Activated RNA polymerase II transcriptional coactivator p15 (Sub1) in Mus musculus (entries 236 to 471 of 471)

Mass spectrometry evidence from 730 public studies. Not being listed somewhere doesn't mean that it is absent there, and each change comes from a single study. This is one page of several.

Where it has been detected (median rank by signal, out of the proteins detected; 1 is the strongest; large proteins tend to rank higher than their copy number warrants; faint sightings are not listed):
- hepatoma cells | rank 1900 of 8600 (1 study)
- hepatocellular carcinoma tumor | rank 690 of 1100 (1 study)
- sciatic nerve | rank 1700 of 6400 (5 studies, 1200 to 1900)
- lung fibroblasts | rank 1800 of 7100 (1 study)
- cultured hippocampal neurons | rank 1400 of 4400 (1 study)
- nucleus accumbens | rank 1300 of 3600 (2 studies, 980 to 1600)
- hippocampus | rank 1400 of 4500 (35 studies, middle half 1000 to 1700)
- tibialis anterior muscle | rank 1200 of 3000 (1 study)
- EpH4 cells | rank 910 of 1800 (1 study)
- cecum | rank 1400 of 4200 (1 study)
- brain endothelial cells | rank 1400 of 4300 (5 studies, 1200 to 2300)
- colon (Mus musculus with Citrobacter rodentium) | rank 1500 of 4700 (1 study)
- saliva | rank 1100 of 2700 (1 study)
- aorta | rank 1500 of 4400 (3 studies, 840 to 1900)
- Y1 cells | rank 1300 of 3400 (1 study)
- diaphragm | rank 1700 of 6100 (1 study)
- medial prefrontal cortex | rank 1100 of 2400 (1 study)
- synovial fluid | rank 1000 of 2000 (1 study)
- liver | rank 1600 of 5200 (70 studies, middle half 1300 to 2000)
- Pfa1 cells | rank 1400 of 4100 (1 study)
- GT1-7 cells | rank 1400 of 3700 (1 study)
- ear dermis | rank 1000 of 2000 (1 study)
- osteoclasts | rank 1400 of 3400 (1 study)
- reprogrammed hepatocytes | rank 1500 of 3800 (1 study)
- thoracic aorta | rank 2100 of 7900 (1 study)
- tendon | rank 1500 of 3600 (1 study)
- corpus callosum | rank 1700 of 5100 (2 studies, 1500 to 2000)
- dorsal root ganglion macrophages | rank 1000 of 1900 (1 study)
- heart | rank 1700 of 4700 (20 studies, middle half 1300 to 2000)
- primary hepatocytes | rank 1800 of 4900 (2 studies, 1500 to 2000)
- right atrium | rank 1900 of 5500 (2 studies, 940 to 2800)
- TtT/GF cells | rank 1100 of 2000 (1 study)
- ML-1 cells | rank 2100 of 7000 (1 study)
- fibroblasts | rank 2100 of 6400 (2 studies, 1800 to 2300)
- liver sinusoidal endothelial cells | rank 2100 of 6500 (1 study)
- flexor digitorum brevis muscle | rank 1100 of 1700 (1 study)
- colon crypt stem cells | rank 1000 of 1600 (1 study)
- KPK cells | rank 1600 of 3700 (1 study)
- left atrium | rank 2000 of 5300 (2 studies, 1100 to 2800)
- left ventricle | rank 1900 of 4900 (4 studies, 1100 to 2100)
- soleus muscle | rank 1900 of 4800 (5 studies, 1400 to 3300)
- kidney medullary cells | rank 1800 of 4200 (1 study)
- gastric epithelial cells | rank 1800 of 4400 (1 study)
- right ventricle | rank 1900 of 4900 (3 studies, 1200 to 2400)
- hippocampal neurons | rank 2400 of 7300 (2 studies, 720 to 4000)
- blood plasma | rank 1400 of 2400 (1 study)
- forebrain | rank 2400 of 7600 (1 study)
- primary myoblasts | rank 2000 of 5000 (2 studies, 1600 to 2300)
- pericytes | rank 2000 of 5000 (1 study)
- muscle satellite cells | rank 1500 of 2700 (1 study)
- colon epithelium (Mus musculus with Citrobacter rodentium) | rank 2300 of 6300 (1 study)
- cardiomyocytes | rank 2200 of 5800 (2 studies)
- thalamus | rank 2800 of 8800 (1 study)
- kidney (Mus musculus with Mouse kidney parvovirus) | rank 1300 of 2100 (1 study)
- distal colon | rank 2300 of 6000 (1 study)
- superior mesenteric artery | rank 1500 of 2400 (1 study)
- gastrocnemius muscle | rank 2100 of 4700 (2 studies, 2000 to 2300)
- reticulocytes | rank 1600 of 2500 (1 study)
- proximal colon | rank 2500 of 5900 (1 study)
- hepatocytes | rank 2300 of 4900 (4 studies, 580 to 3200)
- Pfa1 embryonic fibroblasts | rank 1700 of 2800 (1 study)
- liver endothelial cells | rank 2100 of 4100 (1 study)
- peripheral nerve | rank 1800 of 2900 (1 study)
- muscle-tendon junction | rank 2100 of 3400 (1 study)
- mIMCD-3 cells | rank 2500 of 5100 (2 studies, 2100 to 2900)
- heart left ventricle | rank 2300 of 4200 (3 studies, 830 to 2700)
- sperm | rank 2400 of 4600 (2 studies, 2200 to 2700)
- KP-1 cells | rank 2400 of 3600 (1 study)
- cortico-hippocampal neurons | rank 2600 of 3800 (1 study)

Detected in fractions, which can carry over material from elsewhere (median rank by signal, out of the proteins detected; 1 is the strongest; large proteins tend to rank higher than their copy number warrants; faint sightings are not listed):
- blood plasma, extracellular vesicles | rank 46 of 1500 (1 study)
- stem cells, chromatin | rank 110 of 4300 (1 study)
- brain microvessels, microvascular fragments | rank 160 of 9100 (1 study)
- embryonic stem cells, mitotic chromosomes | rank 95 of 3100 (1 study)
- mesothelial cells, cytosol | rank 120 of 4200 (1 study)
- RAW264.7 cells, exosomes | rank 55 of 790 (1 study)
- pachytene/diplotene/diakinesis spermatocytes, chromatin | rank 130 of 2000 (1 study)
- bone marrow neutrophils, neutrophil extracellular traps | rank 220 of 4600 (1 study)
- bone marrow neutrophils, neutrophil extracellular traps (Mus musculus with SFTS virus) | rank 240 of 4200 (1 study)
- T-cell blasts, exosomes | rank 220 of 3100 (1 study)
- retina outer nuclear layer, outer nuclear layer | rank 240 of 3200 (1 study)
- bone marrow, cytoplasm | rank 360 of 7300 (1 study)
- embryonic stem cells, acid-extracted histones | rank 150 of 1200 (1 study)
- small intestinal epithelial cells, cytosol | rank 320 of 4900 (1 study)
- leptotene/zygotene spermatocytes, chromatin | rank 200 of 1700 (1 study)
- bone marrow, membranes | rank 460 of 8500 (1 study)
- cytotoxic T cells, culture medium | rank 160 of 1000 (1 study)
- liver, pericentric heterochromatin | rank 250 of 2100 (1 study)
- RAW264.7 cells, extracellular vesicles | rank 170 of 930 (1 study)
- cerebral cortex, cytosol | rank 550 of 8200 (1 study)
- C2C12 cells, cytoplasm | rank 510 of 6900 (1 study)
- embryonic stem cells, ribosome-associated proteins | rank 170 of 730 (1 study)
- brain, pericentric heterochromatin | rank 340 of 2800 (1 study)
- MIN6 cells, extracellular vesicles | rank 210 of 1100 (1 study)
- early differentiated embryonic stem cells, chromatin | rank 430 of 4200 (1 study)
- embryonic stem cells, chromatin | rank 400 of 3500 (5 studies, 63 to 710)
- embryonic stem cells, nuclear extract | rank 390 of 3200 (2 studies, 260 to 520)
- gonadal white adipocytes, culture medium | rank 590 of 6900 (1 study)
- E0771 LM2 cells, plasma membrane | rank 420 of 3300 (1 study)
- dental epithelium, nucleus | rank 330 of 2000 (1 study)
- hepatic stellate cells, cytosol | rank 420 of 3100 (1 study)
- Neuro-2a cells, soluble fraction | rank 280 of 1300 (1 study)
- epiblast stem cells, chromatin | rank 490 of 4000 (1 study)
- embryonic stem cells, nucleus | rank 510 of 4200 (3 studies, 290 to 570)
- embryonic stem cells, ribosome pellet | rank 220 of 730 (1 study)
- T-cell blasts, T-cell immunological synaptosomes | rank 470 of 3300 (1 study)
- hippocampus, cytosol | rank 730 of 7800 (1 study)
- induced regulatory T cells, cell surface | rank 420 of 2400 (1 study)
- cortical cultures, culture medium | rank 440 of 2500 (1 study)
- frontal cortex, synaptosomes | rank 500 of 3000 (1 study)
- mesothelial cells, membranes | rank 720 of 6000 (1 study)
- embryonic stem cells, cytosol | rank 590 of 3300 (1 study)
- cortical cultures, culture medium (Mus musculus with Human alphaherpesvirus 1) | rank 520 of 2600 (1 study)
- lung, soluble fraction | rank 470 of 1900 (1 study)
- pluripotent stem cells, chromatin | rank 870 of 5600 (1 study)
- cortical neuron soma, soma | rank 920 of 5800 (1 study)
- liver, nucleus | rank 690 of 2800 (1 study)
- lung, extracellular vesicles | rank 830 of 3600 (1 study)
- retina photoreceptor segments, photoreceptor segments | rank 820 of 3000 (1 study)
- pancreas, soluble fraction | rank 970 of 4000 (1 study)
- small intestinal epithelial cells, membranes | rank 1300 of 6400 (1 study)
- cancer-associated fibroblasts, culture medium | rank 1000 of 3400 (1 study)
- MH-S cells, extracellular vesicles | rank 1200 of 4300 (1 study)
- liver, cytoplasm | rank 1900 of 6600 (1 study)
- kidney, nuclear extract | rank 2000 of 7200 (1 study)

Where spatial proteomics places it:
- nucleus | liver

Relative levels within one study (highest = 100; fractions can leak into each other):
- skeletal muscle 100, spleen 57, liver 31, telencephalon 26, down to lung 20
- spleen 100, thymus 75, lung 1
- microglia 100, cultured microglia 48, BV-2 cells 43
- brain 100, kidney 58, liver 48
- small intestine 100, brain 80, kidney 72, large intestine 66, down to skeletal muscle 23
- paw skin 100, dorsal root ganglion 61, dorsal spinal cord 42, sciatic nerve 29
- fractions of neural stem cells: cytosol 100, whole 62, nucleus 27
- frontal cortex 100, olfactory bulb 79, cerebellum 77, hippocampus 69, down to tectum 49
- fractions of 4T1 cells: small extracellular vesicles 100, 2800 g pellet 70, motile vesicles 61, large extracellular vesicles 48, down to blebbisomes 40

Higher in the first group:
- trametinib plus nintedanib (3 days) vs untreated, in secreted proteins in concentrated culture supernatant of mouse 9091 pancreatic cancer cells: 1.7x (n=3)
- trametinib plus nintedanib (7 days) vs untreated, in secreted proteins in concentrated culture supernatant of mouse 9091 pancreatic cancer cells: 1.8x (n=3)
- rapamycin vs no rapamycin, both with anti-IgM + anti-CD40 + IL-4, in primary B cells from mouse lymph nodes, activated in culture: 1.7x (n=3)
- RAPIDASH eluate vs sucrose cushion pellet, in ribosome-associated proteins enriched by RAPIDASH from mouse E14 embryonic stem cells vs ribosome-containing sucrose cushion pellet from mouse E14 embryonic stem cells: 1.5x (n=3)
- day 4 neutrophils vs day 0 progenitors, control cells, in neutrophils differentiated from mouse Hoxb8 cells for 4 days vs mouse Hoxb8 cell-derived progenitors, before differentiation: 1.7x (n=3)
- unilateral ureteral obstruction vs sham operation, in kidney of adult mice: 4.2x (n=5)
- K6W-Ub transgenic vs wild type, at postnatal day 1, in whole lenses of postnatal day 1 C57BL/6J mice: 1.5x (n=3)
- bleomycin vs saline, in Vcan heterozygous mice, in lung tissue of mice: 2.5x (n=3)
- IgE and IL-33 vs untreated, in cultured primary mouse mast cells: 2.1x (n=4)
- IL-4 and IL-33 vs untreated, in cultured primary mouse mast cells: 1.6x (n=4)
- valinomycin vs vehicle, in mouse NIH-3T3 fibroblasts: 2.4x (n=3)
- postnatal day 15 vs day 10, in oocytes isolated from mouse ovaries: 2x (n=6)
- IFN-γ activation vs resting, in phagosomes isolated from RAW264.7 mouse macrophages: 2.5x (n=3)
- Pkp2 conditional knockout vs control, in right ventricle of mice: 1.6x (n=5)
- round spermatids vs late diplotene spermatocytes, in sorted male germ cells from mouse testis: 1.6x (n=3)
- 4 weeks vs 1 week of age, in spleen of C57BL/6J mice: 1.5x (n=10)
- smooth muscle-specific LRP1 knockout vs wild type, in superior mesenteric artery of 14-week-old mice: 2.4x (n=4)

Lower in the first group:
- LPS + IL-4 stimulation vs naive, in primary B cells from mouse lymph nodes, activated in culture: 2.1x (n=3)
- methyl beta-cyclodextrin (6 h) vs vehicle, in membrane fraction of bone marrow cells from INR leukemic mice cultured ex vivo: 1.7x (n=3)
- methyl beta-cyclodextrin (24 h) vs vehicle, in membrane fraction of bone marrow cells from INR leukemic mice cultured ex vivo: 1.6x (n=3)
- FOXK1 overexpression vs empty vector, both activated with CD3/CD28 for 48 h, in primary CD4+ T cells from mice transduced with a Foxk1 vector vs primary CD4+ T cells from mice transduced with an empty vector: 1.5x (n=4)
- CD3/CD28 activation for 48 h vs non-stimulated, empty vector, in primary CD4+ T cells from mice transduced with an empty vector: 1.9x (n=4)
- CD3/CD28 stimulation for 48 h vs not stimulated, Foxk1 knockout, in CD8+ T cells from wild-type mice: 2.9x (n=4)
- insulin glargine vs vehicle, in Atm knockout, in cerebellum of adult mice: 2x (n=3)
- wild-type C. rodentium-attached cells (6 dpi) vs uninfected, in EpCAM+ colonic epithelial cells sorted from distal colon of C57BL/6 mice: 2.4x (n=3)
- CRM12 C. rodentium-attached cells (6 dpi) vs uninfected, in EpCAM+ colonic epithelial cells sorted from distal colon of C57BL/6 mice: 2.1x (n=3)
- C. rodentium-attached vs non-attached cells, wild-type infection at 6 dpi, in EpCAM+ colonic epithelial cells sorted from distal colon of C57BL/6 mice: 1.8x (n=3)
- C. rodentium-attached vs non-attached cells, CRM12 infection at 6 dpi, in EpCAM+ colonic epithelial cells sorted from distal colon of C57BL/6 mice: 1.7x (n=3)
- Ctu1 knockout vs control, both with 50 nM rapamycin, in mouse EPP2 pancreatic cancer cells with doxycycline-induced Cas9: 1.5x (n=5)
- Elp3 knockout vs control, both with 50 nM rapamycin, in mouse EPP2 pancreatic cancer cells with doxycycline-induced Cas9: 1.7x (n=5)
- cyclopiazonic acid (36 h) vs untreated, in cranial motor neurons induced from mouse embryonic stem cells: 1.6x (n=2)
- 96 h vs 0 h, in mouse embryonic stem cell-derived gastruloids: 1.6x (n=3)
- cardiac-specific Cox10 knockout vs wild type, in heart of young mice: 1.4x (n=5)
- transfected Kdo2-lipid A (1 ng/mL, 24 h) vs untreated, in immortalized bone-marrow-derived macrophages from mice: 1.5x (n=3)
- 4 weeks vs 1 week of age, in kidney of C57BL/6J mice: 1.8x (n=10)
- postnatal day 1 vs embryonic day 15.5, wild type, in whole lenses of postnatal day 1 C57BL/6J mice vs whole lenses of embryonic day 15.5 C57BL/6J mice: 1.5x (n=3)
- 32 °C vs 37 °C, both in 350 mOsm/l medium, in quiescent primary lung fibroblasts from mice, grown to confluence in culture: 1.5x (n=2)
- tirapazamine-resistant subline (kept in 5 µM tirapazamine) vs parental line, in mouse MH22a hepatoma cells: 1.4x (n=3)
- Cln3Δex7/8 homozygous vs control, at 12 months of age, in acutely isolated (CD11b MACS) microglia from mice: 1.5x (n=4)
- 24 h activation with anti-CD3/CD28 vs resting, young mice, in naive CD4+ T cells purified from spleens of mice: 1.7x (n=3)
- valinomycin with oleic acid vs valinomycin alone, in mouse NIH-3T3 fibroblasts: 2.2x (n=3)
- old (20 months) vs young (3 months), in right ventricle of male C57BL/6J mice: 1.5x (n=5)
- activated (CD11a-positive) vs control (CD11a-negative) CD4+ T cells, in wild-type mice, in flow-sorted splenic CD4+ T cells from Plasmodium chabaudi-infected mice at day 6 of infection: 2.2x (n=3)
- activated (CD11a-positive) vs control (CD11a-negative) CD4+ T cells, in P2rx7 knockout mice, in flow-sorted splenic CD4+ T cells from Plasmodium chabaudi-infected mice at day 6 of infection: 2.5x (n=3)

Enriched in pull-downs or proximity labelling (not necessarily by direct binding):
- doxycycline-induced V2 complementation vs no doxycycline, in BiCAP GFP-trap pull-downs of FAM134B1-Venus fragment complexes from C2C12 myotubes: 3.3x (n=4)
- FAM134B1/FAM134B2 complex pull-down vs uninduced control, in BiCAP GFP-trap pull-downs of FAM134B1-Venus fragment complexes from C2C12 myotubes: 3.7x (n=4)
- MECP2 BioID pull-down vs luciferase BioID control, in BioID streptavidin pull-downs from cultured mouse cortical neurons: 2.2x (n=3)
- EdU pulse vs DMSO control, harvested immediately, in streptavidin pull-downs of EdU-labelled DNA-bound proteins from murine polyomavirus-infected C57 mouse embryonic fibroblasts: 7.7x (n=5)
- FOXL2 antibody pull-down vs no-antibody control, E14.5, in chromatin from ovaries of E14.5 C57BL/6 mouse embryos: quantified only in E14.5 FOXL2 (n=2)
- flow-sorted mitotic chromosomes vs mitotic lysate pellet, in mitotic lysate pellet of metaphase-arrested mouse E14Tg2a embryonic stem cells: 6.1x (n=3)
- wild-type Morc3-3xFLAG rescue pull-down vs untagged control pull-down, in anti-FLAG pull-downs from crosslinked chromatin of mouse embryonic stem cells: quantified only in Morc3 wt rescue (n=3)
- MBD3-3xFLAG pull-down vs untagged control pull-down, in anti-FLAG pull-downs from nuclear extract of mouse epiblast stem cells: quantified only in MBD3-FLAG (n=3)
- RACK2 pull-down vs beads without RACK2, both with 10 uM KIKIC peptide, in pull-downs with avidin beads from mouse liver lysate: 3.9x (n=2)
- Malat1 fragment 3 pull-down vs control RNA pull-down, in RNA pull-downs from nuclear extract of mouse NSC-34 cells: 2.9x (n=2)
- Malat1 fragment 4 pull-down vs control RNA pull-down, in RNA pull-downs from nuclear extract of mouse NSC-34 cells: 3.8x (n=2)
- Malat1 fragment 5 pull-down vs control RNA pull-down, in RNA pull-downs from nuclear extract of mouse NSC-34 cells: 2.3x (n=2)
- FOXL2 antibody pull-down vs no-antibody control, 8 weeks, in chromatin from ovaries of 8-week-old C57BL/6 mice: quantified only in 8 wk FOXL2 (n=4)
- poly(A:U) vs poly(U), in nucleic acid affinity pull-downs from lysates of mouse RAW 264.7 macrophages: 3.2x (n=4)
- 5' triphosphate dsRNA vs 5' hydroxyl dsRNA, in nucleic acid affinity pull-downs from lysates of mouse RAW 264.7 macrophages: 150x (n=4)

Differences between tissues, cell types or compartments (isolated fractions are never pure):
- pericentric heterochromatin vs whole nuclei, brain, in Mus musculus brain: 81x higher (n=3)
- isolated brain endothelial cells vs full brain tissue, in Mus musculus: 1.8x higher (n=4)
- GFP-positive interneurons vs GFP-negative cells, both from sham mice, in Mus musculus: 1.5x lower (n=6)
- heart vs skeletal muscle, in Mus musculus: 4.2x lower (n=4)
- kidney vs brain, in Mus musculus: 1.8x lower (n=2)
- left atrium vs left ventricle, in heart tissue of mice: 1.9x lower (n=3)
- liver vs brain, in Mus musculus: 2.1x lower (n=2)
- nucleus vs whole cell input, in mouse neural stem cells: 2.2x lower (n=4)
- nucleus vs cytosol, in mouse neural stem cells: 3.5x lower (n=4)
- podocytes vs endothelial cells, in Mus musculus: 1.9x lower (n=5)
- outer nuclear layer vs photoreceptor segments, in control mice, in Mus musculus: 4.1x higher (n=6)
- epithelial cell-enriched fraction vs whole jejunum tissue, in Mus musculus: 1.9x lower (n=9)
- exosomes vs parental cell lysate, in Mus musculus T-cell blasts: 2.3x higher (n=3)
- TIS vs parental cell lysate, in Mus musculus T-cell blasts: 3.2x lower (n=3)
- tendon vs central muscle, in soleus muscle of mice, dissected into parts: 2.9x higher (n=4)
- tendon vs muscle-tendon junction, in soleus muscle of mice, dissected into parts: 2.1x higher (n=4)

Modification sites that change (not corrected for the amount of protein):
- S10 phosphorylation (P11031): JAK2 V617F vs wild-type JAK2, both untreated, in mouse Ba/F3 pro-B cells expressing JAK2: 13x higher (n=4)
- S10 phosphorylation (P11031): 72 h of epiblast-like cell induction vs untreated, in mouse embryonic stem cells (E14TG2a) differentiated towards epiblast-like cells: quantified only in 72 h (n=4)
- S11 phosphorylation (P11031): JAK2 V617F vs wild-type JAK2, both untreated, in mouse Ba/F3 pro-B cells expressing JAK2: 1.5x higher (n=4)
- S11 phosphorylation (P11031): MEK inhibitor vs DMSO, in mouse Ba/F3 pro-B cells expressing JAK2 V617F: 2.4x lower (n=4)
- S11 phosphorylation (P11031): 72 h of epiblast-like cell induction vs untreated, in mouse embryonic stem cells (E14TG2a) differentiated towards epiblast-like cells: quantified only in 72 h (n=4)
- S118 phosphorylation (P11031): chronic insulin vs untreated, both insulin-stimulated, in mouse 3T3-L1 adipocytes differentiated in culture: 1.6x higher (n=4)
- S12 phosphorylation (P11031): ruxolitinib and EPO vs EPO alone, wild-type JAK2, in mouse Ba/F3 pro-B cells expressing JAK2: 4.9x lower (n=4)
- S12 phosphorylation (P11031): 72 h of epiblast-like cell induction vs untreated, in mouse embryonic stem cells (E14TG2a) differentiated towards epiblast-like cells: 17x higher (n=4)
- S12 phosphorylation (P11031): 450 mOsm/l medium vs 350 mOsm/l control, both at 37 °C, in quiescent primary lung fibroblasts from mice, grown to confluence in culture: 1.9x lower (n=2)
- S15 phosphorylation (P11031): JAK2 V617F vs wild-type JAK2, both untreated, in mouse Ba/F3 pro-B cells expressing JAK2: 3.5x higher (n=4)
- S15 phosphorylation (P11031): 450 mOsm/l medium vs 350 mOsm/l control, both at 37 °C, in quiescent primary lung fibroblasts from mice, grown to confluence in culture: 2x lower (n=2)
- S17 phosphorylation (P11031): EPO vs untreated, wild-type JAK2, in mouse Ba/F3 pro-B cells expressing JAK2: 1.9x higher (n=4)
- S17 phosphorylation (P11031): HBSS starvation (1 h) vs fed DMEM, in ULK1-re-expressing cells, in ULK1/ULK2 double knockout mouse embryonic fibroblasts: 5.4x lower (n=5)
- S17 phosphorylation (P11031): 72 h of epiblast-like cell induction vs untreated, in mouse embryonic stem cells (E14TG2a) differentiated towards epiblast-like cells: 17x higher (n=4)
- S17 phosphorylation (UID42106): 1 Gy X-rays vs unirradiated, 5 min after irradiation, in mouse IB10 embryonic stem cells: 2x lower (n=6)
- S17 phosphorylation (P11031): 450 mOsm/l medium vs 350 mOsm/l control, both at 37 °C, in quiescent primary lung fibroblasts from mice, grown to confluence in culture: 2.1x lower (n=2)
- S19 phosphorylation (P11031): quizartinib (24 h) vs untreated, in mouse Ba/F3 cells expressing FLT3-ITD with the insertion in the juxtamembrane domain: 2.6x higher (n=4)
- S19 phosphorylation (P11031): 72 h of epiblast-like cell induction vs untreated, in mouse embryonic stem cells (E14TG2a) differentiated towards epiblast-like cells: 19x higher (n=4)
- S19 phosphorylation (P11031): 450 mOsm/l medium vs 350 mOsm/l control, both at 37 °C, in quiescent primary lung fibroblasts from mice, grown to confluence in culture: 3.1x lower (n=2)
- S52 and/or S55 phosphorylation (P11031): ruxolitinib and EPO vs EPO alone, wild-type JAK2, in mouse Ba/F3 pro-B cells expressing JAK2: 1.9x lower (n=4)
- S55 phosphorylation (P11031): 4OHT induction of cRAF-ErT2 (2 h) vs non-induced, both with DMSO, in Erk1-knockout, Erk2-null mouse embryonic stem cells expressing analogue-sensitive Erk2 Q103A and inducible cRAF-ErT2: 2.8x higher (n=3)
- S55 phosphorylation (P11031): 1-NM-PP1 vs DMSO pretreatment, both with 4OHT induction, in Erk1-knockout, Erk2-null mouse embryonic stem cells expressing analogue-sensitive Erk2 Q103A and inducible cRAF-ErT2: 2.2x lower (n=3)
- S56 phosphorylation (P11031): HBSS starvation (1 h) vs fed DMEM, in ULK1-re-expressing cells, in ULK1/ULK2 double knockout mouse embryonic fibroblasts: 2x lower (n=5)
- S56 phosphorylation (P11031): high KCl (56 mM, 5 min) vs low KCl (5.6 mM, 5 min), in cultured hippocampal neurons from mouse embryos (DIV21): 2.3x higher (n=4)
- S9 phosphorylation (P11031): 450 mOsm/l medium vs 350 mOsm/l control, both at 37 °C, in quiescent primary lung fibroblasts from mice, grown to confluence in culture: 1.7x lower (n=2)
- S92 phosphorylation (P11031): 450 mOsm/l medium vs 350 mOsm/l control, both at 37 °C, in quiescent primary lung fibroblasts from mice, grown to confluence in culture: 1.6x lower (n=2)
- S92 phosphorylation (P11031): 32 °C vs 37 °C, both in 350 mOsm/l medium, in quiescent primary lung fibroblasts from mice, grown to confluence in culture: 3x lower (n=2)